## Zinc finger HIT domain-containing protein 2 (ZNHIT2) in Homo sapiens

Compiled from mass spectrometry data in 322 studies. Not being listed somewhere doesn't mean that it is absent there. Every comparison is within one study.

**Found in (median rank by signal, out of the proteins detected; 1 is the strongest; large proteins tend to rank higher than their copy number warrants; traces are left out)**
* iPSC-derived neural stem cells (Homo sapiens with Zika virus)  #130 of 1500 (1 study)
* oral squamous cell carcinoma  #230 of 4600 (1 study)
* iPSC-derived neural stem cells  #310 of 1500 (1 study)
* iPSC-derived neural stem cells (Homo sapiens with Dengue virus)  #370 of 1500 (1 study)
* imBMEP-A cells  #740 of 3500 (1 study)
* iPSC-derived dopaminergic neurons  #1700 of 8800 (1 study)
* IMR-90 cells  #1600 of 7500 (1 study)
* blastocyst  #1400 of 5800 (1 study)
* QBI-293 cells  #2100 of 7000 (1 study)
* HEK293A cells  #1700 of 4400 (1 study)
* hematopoietic stem cells  #1500 of 3500 (1 study)
* pluripotent stem cells  #2000 of 5600 (1 study)
* H460 cells  #2200 of 6500 (1 study)
* HL-60 cells  #2200 of 5700 (3 studies, 1400 to 3900)
* germinal vesicle oocytes  #2300 of 6000 (1 study)
* melanoma cells  #2500 of 7400 (1 study)
* Calu-3 cells (Homo sapiens with Severe acute respiratory syndrome coronavirus 2)  #2300 of 5800 (2 studies, 330 to 4300)
* OE33 cells  #2300 of 5500 (1 study)
* sperm  #2300 of 5000 (5 studies, 1300 to 3200)
* prostate tumor orthograft (Homo sapiens with Mus musculus)  #1700 of 2700 (1 study)
* LNCaP AI cells  #2700 of 6700 (1 study)
* MV4-11 cells  #2900 of 7400 (3 studies, 2600 to 4000)
* A1847 cells  #2200 of 4400 (1 study)
* SK-MEL-147 cells  #3100 of 8000 (1 study)
* Panc-1 cells  #2800 of 6600 (5 studies, 2300 to 3500)
* RKO cells  #2700 of 5800 (2 studies, 2100 to 3200)
* H441 cells  #3100 of 7700 (2 studies, 2800 to 3400)
* AML cells  #2900 of 6600 (1 study)
* ES-2 cells  #2500 of 4800 (1 study)
* bone marrow plasma cells  #2300 of 3900 (1 study)
* SK-MEL-2 cells  #2900 of 6600 (1 study)
* HEK293T cells  #3000 of 7100 (21 studies, middle half 2800 to 3600)
* DU145 cells  #2900 of 6200 (2 studies, 2200 to 3500)
* MelJuSo cells  #3000 of 6700 (1 study)
* OECM-1 cells  #3000 of 6700 (1 study)
* A2780 cells  #3200 of 7300 (3 studies, 2800 to 3800)
* lymphoma cell lines  #3600 of 9100 (1 study)
* jejunal enteroids  #3100 of 6700 (1 study)
* SCaBER cells  #2800 of 5400 (1 study)
* MOLT-4 cells  #2700 of 5000 (1 study)
* colon cancer cells  #3000 of 6100 (1 study)
* HMy2.C1R cells  #3400 of 7700 (1 study)
* Flp-In 293 cells  #3400 of 7700 (1 study)
* HT-1080 cells  #3600 of 8200 (3 studies, 3400 to 4300)
* OV81.2 cells  #3400 of 7200 (1 study)
* NCI-H1975 cells  #3500 of 7900 (1 study)
* A375 cells  #3100 of 6200 (10 studies, middle half 2900 to 3500)
* OPM-2 cells  #3600 of 8100 (1 study)
* trophectoderm-like cells  #3800 of 8600 (1 study)
* 1321N1 cells  #4200 of 11000 (1 study)
* iPSC-derived macrophages  #3900 of 9100 (1 study)
* K562 cells  #3300 of 6600 (16 studies, middle half 2900 to 3800)
* A549 cells (Homo sapiens with Influenza B virus)  #3000 of 5300 (1 study)
* MEG-01 cells  #3600 of 7400 (1 study)
* hTERT RPE-1 cells  #3700 of 7800 (2 studies, 3300 to 4100)
* liver sinusoidal endothelial cells  #3500 of 6800 (1 study)
* HEK293 Flp-In cells  #3800 of 8400 (1 study)
* BT-474 cells  #3700 of 8000 (2 studies, 3400 to 4100)
* IGROV1 cells  #3100 of 5200 (1 study)
* cultured cancer cells  #3900 of 8300 (1 study)
* OCI-AML3 cells  #2900 of 4500 (2 studies, 1700 to 4000)
* Flp-In T-REx 293 cells  #3900 of 8300 (1 study)
* HEK293 cells  #3600 of 7200 (25 studies, middle half 3100 to 4300)
* A431 cells  #3900 of 8000 (2 studies, 3400 to 4400)
* JJN-3 cells  #4000 of 8400 (1 study)
* DLD-1 cells  #4200 of 9300 (2 studies, 4100 to 4300)
* PSN1 cells  #4100 of 8900 (1 study)
* U-87 MG cells  #3800 of 7400 (1 study)
* MM.1S cells  #3700 of 6900 (4 studies, 2600 to 3900)
* A375R cells  #3300 of 5600 (1 study)
* SUM159PT cells  #3500 of 6400 (3 studies, 2800 to 4600)
* GAMG cells  #3800 of 7400 (1 study)
* prostate cancer cells  #4400 of 9600 (1 study)
* LNCaP cells  #3600 of 6600 (3 studies, 3100 to 3900)
* HaCaT cells  #4100 of 8400 (3 studies, 3500 to 4400)
* NIH:OVCAR-3 cells  #3100 of 4900 (1 study)
* T47D cells  #3600 of 6400 (2 studies, 3400 to 3800)
* SW620 cells  #3800 of 6800 (3 studies, 3500 to 5200)
* 22Rv1 cells  #3500 of 6000 (3 studies, 2400 to 4300)
* Jurkat cells  #4000 of 7500 (9 studies, middle half 3500 to 4200)
* MIA PaCa-2 cells  #4100 of 7700 (2 studies, 3600 to 4500)
* OCI-AML5 cells  #3600 of 5900 (1 study)
* NCI-H1568 cells  #3900 of 7200 (1 study)
* MCF-7 cells  #4200 of 7900 (8 studies, middle half 3600 to 4600)
* KURAMOCHI cells  #3300 of 5100 (1 study)
* Caco-2 cells (Homo sapiens with Severe acute respiratory syndrome coronavirus 2)  #3300 of 4900 (1 study)
* SNU-423 cells  #3800 of 6600 (1 study)
* BLM cells  #4200 of 7700 (1 study)
* SKOV3-IP1 cells  #3800 of 6300 (1 study)
* PLB-985 cells  #3700 of 5900 (1 study)
* HCT116 cells  #4400 of 8500 (6 studies, 3600 to 5500)
* LP-1 cells  #4300 of 8100 (1 study)
* kidney endothelial cells  #4400 of 8500 (1 study)
* HMC3 cells  #4400 of 8100 (2 studies, 3400 to 5300)
* lung endothelial cells  #4500 of 8500 (1 study)
* A549 cells  #4200 of 7400 (14 studies, middle half 3500 to 4500)
* U2OS cells  #4300 of 7600 (5 studies, 2800 to 4500)
* keratinocytes  #3400 of 4900 (1 study)
* K029A cells  #3900 of 6300 (1 study)
* VCaP cells  #4100 of 7100 (1 study)
* A549-ACE2 cells (Homo sapiens with Severe acute respiratory syndrome coronavirus 2)  #3700 of 5700 (2 studies, 3300 to 4200)
* Ewing sarcoma xenograft tumors (Homo sapiens with Mus musculus)  #3700 of 5600 (1 study)
* MCF10A cells  #4200 of 7400 (3 studies, 3500 to 4900)
* LPS141 cells  #4000 of 6600 (1 study)
* LS1034 cells  #4400 of 7900 (1 study)
* brain endothelial cells  #4600 of 8500 (1 study)
* KYSE-270 cells  #4500 of 8300 (1 study)
* MDA-MB-231 cells  #4000 of 6400 (11 studies, middle half 2900 to 4500)
* KBM-7 cells  #4300 of 7500 (1 study)
* OV231 cells  #4200 of 7200 (1 study)
* soleus muscle  #3800 of 5800 (1 study)
* Hep3B2.1-7 cells  #4100 of 6600 (1 study)
* SW480 cells  #4500 of 8200 (4 studies, 4000 to 5400)
* SH-SY5Y cells  #4500 of 8000 (8 studies, middle half 4000 to 4800)
* aortic endothelial cells  #4700 of 8600 (1 study)
* LX-2 cells  #4300 of 7300 (2 studies, 4100 to 4500)
* HepG2 cells  #4600 of 8200 (3 studies, 1400 to 5600)
* PC-3 cells  #4400 of 7500 (5 studies, 2700 to 4500)
* HT-29 cells  #4600 of 8300 (4 studies, 3500 to 4900)
* T-REx-293 cells  #4800 of 8900 (1 study)
* THP-1 cells  #3900 of 5900 (4 studies, 1700 to 4100)
* HFFF-TERT fibroblasts (Homo sapiens with human cytomegalovirus)  #4300 of 7300 (1 study)
* A549-ACE2 cells  #3800 of 5700 (2 studies, 3300 to 4400)
* Huh7 cells  #4800 of 9000 (4 studies, 2700 to 5700)
* EA.hy926 cells  #4500 of 7900 (2 studies, 4000 to 5000)
* JHOC-5 cells  #4200 of 6900 (2 studies, 2700 to 5800)
* OVCAR-3 cells  #4800 of 8700 (2 studies, 4600 to 5000)
* induced pluripotent stem cells  #4600 of 7900 (9 studies, middle half 3600 to 4800)
* SK-N-BE(2) cells  #4500 of 7600 (1 study)
* HUVEC  #4900 of 8900 (2 studies, 4700 to 5100)
* urothelial cells  #4500 of 7500 (1 study)
* NB4 cells  #4000 of 6000 (1 study)
* ME-1 cells  #3900 of 5800 (1 study)
* EGI-1 cells  #4000 of 5800 (1 study)
* EBC-1 cells  #4400 of 7100 (1 study)
* hESC-derived organoids  #4400 of 7200 (1 study)
* KG-1a cells  #4000 of 6000 (1 study)
* THP-1 macrophages  #4400 of 7100 (1 study)
* MDA-MB-468 cells  #5400 of 11000 (1 study)
* renal proximal tubular epithelial cells  #4500 of 7500 (1 study)
* urothelial cells (Homo sapiens with BK polyomavirus)  #4500 of 7500 (1 study)
* THP-1 macrophages (Homo sapiens with Vaccinia virus)  #4500 of 7200 (1 study)
* HAP1 cells  #4500 of 7300 (6 studies, 2800 to 5600)
* A549 cells (Homo sapiens with Simian adenovirus Y25 with Severe acute respiratory syndrome coronavirus 2)  #4200 of 6400 (1 study)
* cardiac endothelial cells  #4800 of 8400 (1 study)
* renal proximal tubular epithelial cells (Homo sapiens with BK polyomavirus)  #4600 of 7500 (1 study)
* D283 Med cells  #5200 of 9600 (1 study)
* OVCAR-8 cells  #4200 of 6300 (2 studies, 4100 to 4300)
* MD55A3 cells  #4700 of 7700 (1 study)
* OCI-Ly1 cells  #4800 of 7900 (1 study)
* CD4+ T cells  #4700 of 7700 (2 studies, 4100 to 5300)
* HaCaT cells (Homo sapiens with Human alphaherpesvirus 1)  #4400 of 6600 (1 study)
* NCI-H2030 cells  #4300 of 6200 (1 study)
* mesenchymal stem cells  #4700 of 7500 (1 study)
* NCI-H929 cells  #5100 of 8500 (1 study)
* TT cells  #5000 of 8100 (1 study)
* 293T cells  #4800 of 7600 (1 study)
* 293T cells (Homo sapiens with Severe acute respiratory syndrome coronavirus 2)  #4800 of 7600 (1 study)
* iPSC-derived cardiomyocytes  #5800 of 11000 (1 study)
* A549-hACE2 cells (Homo sapiens with Severe acute respiratory syndrome coronavirus 2)  #4600 of 6700 (1 study)
* Ewing sarcoma cells  #4800 of 7300 (1 study)
* MEL202 R625G-DEG cells  #5000 of 7900 (1 study)
* BE(2)-C cells  #4800 of 7400 (1 study)
* mobilized peripheral blood CD34+ cells  #5100 of 8300 (1 study)
* cholangiocytes  #4900 of 7500 (1 study)
* A549-hACE2 cells  #4600 of 6700 (1 study)
* leukemic stem/progenitor cells  #5000 of 7800 (1 study)
* SW1990 cells  #4800 of 7000 (1 study)
* cancer cell lines  #4900 of 7300 (1 study)
* SW1463 cells  #5300 of 8600 (1 study)
* MFM223 and MDA-MB-231 cells  #4800 of 6900 (1 study)
* COR-L24 cells  #5300 of 8500 (1 study)
* BT-549 cells  #4900 of 7200 (2 studies, 4600 to 5200)
* Merkel cell carcinoma xenograft tumor (Homo sapiens with Mus musculus)  #6000 of 11000 (1 study)
* liver endothelial cells  #5300 of 8400 (1 study)
* T-ALL cells  #5100 of 7500 (1 study)
* NALM-6 cells  #5300 of 8100 (1 study)
* skin organoid epidermis  #4900 of 7100 (1 study)
* embryonic stem cells  #5300 of 8100 (2 studies, 4400 to 6200)
* endothelial colony forming cells  #5400 of 8300 (1 study)
* NCI-H660 cells  #5800 of 9500 (1 study)
* blood outgrowth endothelial cells  #5400 of 8300 (1 study)
* ovarian tumor  #5700 of 8900 (1 study)
* colon organoids  #5200 of 7500 (1 study)
* lentoid bodies  #5600 of 8700 (1 study)
* glioma stem cells  #5600 of 8500 (2 studies, 4400 to 6700)
* SNU-C5 cells  #5500 of 8000 (1 study)
* SEM cells  #5600 of 8100 (1 study)
* LS180 cells  #6500 of 11000 (1 study)
* A549 cells (Homo sapiens with Influenza A virus)  #5800 of 8600 (3 studies, 3700 to 5800)
* SNU-C5 cells (Homo sapiens with Escherichia coli)  #6000 of 9100 (1 study)
* SK-MEL-28 cells  #6600 of 11000 (1 study)
* kidney tubular epithelial cells  #6100 of 9200 (1 study)
* colorectal tumor  #6900 of 10000 (1 study)

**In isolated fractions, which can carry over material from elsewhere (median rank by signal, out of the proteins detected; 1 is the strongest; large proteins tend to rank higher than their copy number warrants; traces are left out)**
* HEK293T cells, FUS droplets  #470 of 2400 (1 study)

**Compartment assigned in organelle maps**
* cytosol  U2OS cells, NCI-H2009 cells, NCI-H727 cells, HEK293 cells
* cytosol, including cytoskeleton  HCC827 cells, MCF7 cells

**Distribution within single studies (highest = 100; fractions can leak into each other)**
* autonomic ganglia cancer cell lines 100, haematopoietic and lymphoid cancer cell lines 64, skin cancer cell lines 48, thyroid cancer cells 48, down to biliary tract cancer cell lines 19
* T47D cells 100, HCC38 cells 76, CAL-51 cells 72, SUM149PT cells 69, down to BT-20 cells 54
* A375 cells 100, G-361 cells 61, SK-MEL-3 cells 52, RPMI-7951 cells 35, down to SK-MEL-1 cells 31
* ALL-PO cells 100, A3 cells 81, MOLT-4 cells 78, KARPAS-45 cells 78, down to COG-LL-355h cells 42
* SK-N-AS cells 100, HEK293T cells 75, CAL-33 cells 49, Jurkat cells 46
* PH5CH hepatocytes 100, HuH-1 cells 92, HLF cells 84, HLE cells 82, down to HepG2 cells 31
* SK-MEL-147 cells 100, NCI-H1975 cells 80, K562 cells 75, BLM cells 52, down to MCF7 cells 22
* PH5CH-LTm cells 100, PH5CM-LTb1 cells 91, PH5CH cells 78, HuH-1 cells 73, down to HepG2 cells 25

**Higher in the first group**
* dBET6-resistant vs parental, in human A1847 ovarian cancer cells: 1.9-fold (n=4)
* thalidomide-degrader-resistant vs parental, in human A1847 ovarian cancer cells: 1.9-fold (n=4)
* NS1 G184R vs NS1 G184 virus (dsRNA-binding mutant, F103/M106 background), in human A549 cells: quantified only in dsRBD mutant FM G184R (n=6)
* EBV infection (2 days) vs uninfected, in primary B cells isolated from human peripheral blood and cultured: 1.5-fold (n=3)
* EBV infection (4 days) vs uninfected, in primary B cells isolated from human peripheral blood and cultured: 1.3-fold (n=3)
* SARS-CoV-2 infection (24 h) vs mock, in human Calu-3 cells: 1.3-fold (n=3)
* BRG1 knockout after 8 months vs early time point, in human HCT116 colorectal cancer cells: 1.4-fold (n=2)
* CB039 (24 h) vs DMSO, in human HCT-116 colon cancer cells: 1.6-fold (n=4)
* heat shock vs control, in crude chromatin fraction of human HEK293 cells: 2.8-fold (n=3)
* ATP5MG-tFT expression vs no fusion protein, in human HEK293 Flp-In T-REx cells: 1.7-fold (n=4)
* ATP5MG-tFT vs ILE-Deg-tFT expression, in human HEK293 Flp-In T-REx cells: quantified only in ATP5MG-tFT (n=4)
* stimulation (anti-CD3/CD28, IL-12, IL-18, 18 h) vs IL-2 only, in IL-2 expanded human MAIT cells isolated from blood and cultured: 2-fold (n=4)
* STARD7 shRNA knockdown vs control shRNA, in human MCF7 breast cancer cells: 2.3-fold (n=3)
* 10 µM TCBPS vs DMSO (8 days), in in vitro differentiated human SGBS adipocytes: 1.7-fold (n=4)
* retinoic acid then retinoic acid plus TPA in 3% FBS for 6 days vs undifferentiated, in human SH-SY5Y neuroblastoma cells: 2.4-fold (n=3)
* Semliki Forest virus infection vs mock, in human THP-1 cells: quantified only in SFV infected (n=4)
* etoposide-resistant WERI-ETOR vs parental WERI-RB1, in human WERI-RB1 retinoblastoma cells: 1.9-fold (n=5)

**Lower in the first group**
* PR8 wild-type influenza A virus infection vs mock, in human A549 cells: quantified only in mock (n=6)
* differentiated cells vs stem cells, in differentiated epithelial cells of human colon organoids grown in vitro vs stem cells of human colon organoids grown in vitro: 1.7-fold (n=3)
* cortical organoids (IDMA medium) vs undifferentiated iPSCs, in 10-week cortical organoids differentiated from human induced pluripotent stem cells vs human induced pluripotent stem cells (UCLiOO017-A-1 line): 2.7-fold (n=3)
* embryoid bodies vs iPSCs, in embryoid bodies differentiated from human hi12 iPSCs vs human hi12 induced pluripotent stem cells: 1.5-fold (n=3)
* embryoid body differentiation vs undifferentiated stem cells, in embryoid bodies differentiated from human HS980 embryonic stem cells vs human HS980 embryonic stem cells: 1.3-fold (n=3)
* 5 µM FRB44 vs untreated, in patient-derived GNS166 glioma stem cells cultured as adherent neural stem cell cultures: 1.5-fold (n=4)
* COX6B1 knockout vs wild type, in human HEK293 cells: 1.6-fold (n=3)
* ATP5F1B knockout vs wild type, in human HEK293 cells: 1.5-fold (n=3)
* chronic heat stress 39 °C for 1 day vs 37 °C, wild type, in human HEK293T cells: 1.5-fold (n=3)
* chronic heat stress 39 °C for 4 days vs 37 °C, wild type, in human HEK293T cells: 1.9-fold (n=3)
* chronic heat stress 39 °C for 1 day vs 37 °C, Hsp90α knockout, in human HEK293T cells: 2.3-fold (n=3)
* chronic heat stress 39 °C for 4 days vs 37 °C, Hsp90α knockout, in human HEK293T cells: 2.5-fold (n=3); this study has 2 more such comparisons
* day 11 vs day 7 of culture, in human hematopoietic stem cells cultured ex vivo: 4.7-fold (n=4)
* vaccinia virus 8 h vs 18 h mock, in human HFFF-TERT fibroblasts: 1.3-fold (n=3)
* venetoclax-azacitidine resistant subline vs parental, in human HL-60 acute myeloid leukemia cells: 1.9-fold (n=4)
* day 7 vs day 0 of differentiation, in human imBMEP-A immortalized bone marrow erythroid progenitor cells: 10-fold (n=8)
* DMAG-17 (3 days) vs untreated, in proliferative early-passage human IMR90 lung fibroblasts: 2.7-fold (n=3)
* serum starvation (0.01% FBS, 1 day) vs complete medium, in proliferative early-passage human IMR90 lung fibroblasts: 1.6-fold (n=3)
* day 1 vs day 0 of neuronal differentiation, in H9 human embryonic stem cells differentiating into induced neurons by NGN2 induction: 1.4-fold (n=2)
* day 2 vs day 0 of neuronal differentiation, in H9 human embryonic stem cells differentiating into induced neurons by NGN2 induction: 1.7-fold (n=2)
* day 4 vs day 0 of neuronal differentiation, in H9 human embryonic stem cells differentiating into induced neurons by NGN2 induction: 1.8-fold (n=2)
* day 6 vs day 0 of neuronal differentiation, in H9 human embryonic stem cells differentiating into induced neurons by NGN2 induction: 2.4-fold (n=2); this study has 3 more such comparisons
* day 7 of neuronal induction vs undifferentiated iPSCs, in human iPSC-derived cells carrying doxycycline-inducible NGN2, cultured feeder-free: 3.1-fold (n=3)
* day 14 of neuronal induction vs undifferentiated iPSCs, in human iPSC-derived cells carrying doxycycline-inducible NGN2, cultured feeder-free: 1.8-fold (n=3)
* day 17 of differentiation vs day 0, in human induced pluripotent stem cells differentiated into keratinocytes in culture: 1.6-fold (n=5)
* day 3 of neuronal differentiation vs undifferentiated iPSCs, in human KOLF2.1J iPSCs differentiated into neurons in culture: 1.9-fold (n=5)
* day 7 of neuronal differentiation vs undifferentiated iPSCs, in human KOLF2.1J iPSCs differentiated into neurons in culture: 3.6-fold (n=5)
* day 10 of neuronal differentiation vs undifferentiated iPSCs, in human KOLF2.1J iPSCs differentiated into neurons in culture: 2.8-fold (n=5)
* day 14 of neuronal differentiation vs undifferentiated iPSCs, in human KOLF2.1J iPSCs differentiated into neurons in culture: 2.8-fold (n=5); this study has 2 more such comparisons
* day 9 of differentiation vs day 0 iPSCs, in human Ff-I01 iPSCs differentiated into hepatocyte-like cells in 2D culture: 1.6-fold (n=3)
* day 11 of differentiation vs day 0 iPSCs, in human Ff-I01 iPSCs differentiated into hepatocyte-like cells in 2D culture: 1.7-fold (n=3)
* day 13 of differentiation vs day 0 iPSCs, in human Ff-I01 iPSCs differentiated into hepatocyte-like cells in 2D culture: 2.2-fold (n=3)
* day 17 of differentiation vs day 0 iPSCs, in human Ff-I01 iPSCs differentiated into hepatocyte-like cells in 2D culture: 3.3-fold (n=2)
* day 21 of differentiation vs day 0 iPSCs, in human Ff-I01 iPSCs differentiated into hepatocyte-like cells in 2D culture: 1.8-fold (n=3)
* basal-out suspension culture vs Matrigel culture, both in differentiation medium for 6 days, in human jejunal enteroids derived from adult stem cells: 1.5-fold (n=4)
* ATP6V1E1 knockdown vs non-targeting control, in lysosomes isolated by Lyso-IP from human K562 CRISPRi cells (total lysosomal extract): 1.3-fold (n=3)
* LIN28A overexpression vs empty vector, in human K562 cells stably transduced with a lentiviral vector: 1.4-fold (n=3)
* TGF-β1 (10 days) vs untreated, in human MCF10A cells: 1.3-fold (n=2)
* palbociclib (7 days) vs DMSO, in serum-containing medium, in human MDA-MB-231 breast cancer cells: 1.6-fold (n=2)
* E14 (1 µM, 18 h) vs DMSO, in human MM.1S multiple myeloma cells: 1.7-fold (n=4)
* 100 nM crenolanib vs DMSO control, in human MOLM-14 acute myeloid leukemia cells: 1.4-fold (n=3)
* ALKAL2 with lorlatinib vs ALKAL2 alone, 24 h, in human NB1 neuroblastoma cells: 1.5-fold (n=2)
* day 3 vs day 0 of neuronal induction, 2D culture, in human ReNcell neural stem cells differentiated into neurons: 1.6-fold (n=2)
* day 8 vs day 0 of neuronal induction, 2D culture, in human ReNcell neural stem cells differentiated into neurons: 1.9-fold (n=2)
* day 18 vs day 0 of neuronal induction, 2D culture, in human ReNcell neural stem cells differentiated into neurons: 1.6-fold (n=2)
* differentiated vs undifferentiated, wild type, in human SH-SY5Y neuroblastoma cells: 2.2-fold (n=3)
* hypoxia vs normoxia, both at pH 6.4, in human SW1222 colorectal cancer cells: 1.6-fold (n=3)
* 2% DMSO vs N2B27 medium without DMSO, in human naive pluripotent stem cells differentiated in 2D culture toward trophectoderm: 1.6-fold

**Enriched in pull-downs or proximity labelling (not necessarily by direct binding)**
* GST-Spike tail (1237-1273) pull-down vs GST alone, in glutathione-Sepharose pull-downs from human 293T cell lysate: quantified only in Full tail (n=3)
* GPER1-APEX2 proximity labelling vs APEX2-NES control, in streptavidin pull-downs of biotinylated proteins from human HEK293T cells transiently expressing APEX2 fusion proteins: 2.4-fold (n=3)
* GPER1-APEX2 with estradiol vs APEX2-NES control, in streptavidin pull-downs of biotinylated proteins from human HEK293T cells transiently expressing APEX2 fusion proteins: 2.5-fold (n=3)
* GFP-PRICKLE1 pull-down vs GFP alone, in anti-GFP pull-downs from human MDA-MB-231 breast cancer cells stably expressing GFP or GFP-PRICKLE1: quantified only in GFP-PRICKLE1 (n=2)
* HA-tagged wild-type ClC-5 pull-down vs control pull-down, in anti-HA pull-downs from human renal proximal tubule epithelial cells with CLCN5 deleted: 3.5-fold (n=3)

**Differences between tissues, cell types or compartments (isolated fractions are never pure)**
* membrane/organelle fraction vs cytosol, resting cells, in Homo sapiens CD4+ T cells: 1.6-fold lower (n=3)
* nuclear fraction vs cytoplasmic fraction, in Homo sapiens HEK293F cells: 1.9-fold lower (n=4)
* HepG2 cells vs PH5CH hepatocytes, in Homo sapiens: 3-fold lower (n=3)
* hiPS cells vs HEK293 cells, both carrying inducible KRAB-dCas9, in Homo sapiens: 3-fold lower (n=3)

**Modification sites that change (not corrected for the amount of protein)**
* T161 phosphorylation (Q9UHR6): 10% serum (10 min) vs untreated, in human BT-474 cells: 120-fold higher (n=4)